**TOM40-1 (Mitochondrial import receptor subunit TOM40-1), Arabidopsis thaliana [Q9LHE5]**

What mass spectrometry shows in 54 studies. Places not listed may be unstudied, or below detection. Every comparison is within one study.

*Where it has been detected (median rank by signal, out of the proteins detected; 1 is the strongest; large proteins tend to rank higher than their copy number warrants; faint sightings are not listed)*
- embryo [#250 of 1900 (1 study)]
- cultured cells [#480 of 3500 (3 studies, 280 to 550)]
- seed [#1000 of 7800 (1 study)]
- root [#880 of 4800 (7 studies, 250 to 2300)]
- dry seed [#900 of 2800 (1 study)]
- shoot [#1100 of 4400 (5 studies, 740 to 3800)]
- cell suspension culture [#1200 of 4800 (1 study)]
- seedling [#1200 of 4000 (17 studies, middle half 760 to 1600)]
- rosette [#1300 of 4600 (2 studies, 1100 to 1600)]
- mature pollen [#1400 of 3700 (1 study)]
- whole plant [#1600 of 4600 (5 studies, 810 to 3300)]
- leaf [#1400 of 2900 (8 studies, middle half 1200 to 1500)]

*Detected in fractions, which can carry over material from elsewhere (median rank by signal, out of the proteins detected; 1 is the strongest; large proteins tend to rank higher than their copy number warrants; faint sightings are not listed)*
- root, plasma membrane [#96 of 4800 (1 study)]
- pollen, mitochondria [#240 of 880 (1 study)]
- chloroplasts [#500 of 3700 (1 study)]
- inflorescence, nuclei-enriched extract [#540 of 3200 (1 study)]
- shoot, thylakoids [#760 of 2600 (1 study)]
- seed, polysomes [#1100 of 5300 (1 study)]
- cell suspension culture, soluble fraction [#1700 of 6000 (1 study)]

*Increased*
- rosette leaves of hydroponically grown Arabidopsis thaliana Col-0 plants | simultaneous copper and iron deficiency vs control | 1.6× (n=4)
- Arabidopsis thaliana cell suspension cultures | light-grown vs dark-grown | 1.5× (n=4)

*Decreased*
- whole seedlings of Arabidopsis thaliana Col-0 grown 3 days in the dark | 72 h white light vs 0 h (etiolated) | 1.7× (n=3)
- whole seedlings of Arabidopsis thaliana Col-0 grown 3 days in the dark | 96 h white light vs 0 h (etiolated) | 1.6× (n=3)

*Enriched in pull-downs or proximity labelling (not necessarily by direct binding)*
- anti-FLAG pull-downs from roots of Arabidopsis thaliana fei1fei2 seedlings | FLAG-tagged wild-type HSP70-1 pull-down vs untagged control | 3.2× (n=6)